# TGGT1_408760 (toxoplasma gondii family A protein), Toxoplasma gondii

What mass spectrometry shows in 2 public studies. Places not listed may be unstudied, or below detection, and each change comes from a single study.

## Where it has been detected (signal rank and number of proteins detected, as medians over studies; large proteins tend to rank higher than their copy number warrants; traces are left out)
- tachyzoites | #2600 of 4400 (1 study)

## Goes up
- 1% oxygen vs 21% oxygen, in parasites with wild-type TgPRO, in Toxoplasma gondii tachyzoites (RH dKU80 background) complemented with TgPRO, grown in human fibroblasts and isolated: 1.7-fold (n=3)
- 1% oxygen vs 21% oxygen, in parasites with RNA-binding-deficient TgPRO mutant, in Toxoplasma gondii tachyzoites (RH dKU80 background) complemented with TgPRO, grown in human fibroblasts and isolated: 1.5-fold (n=3)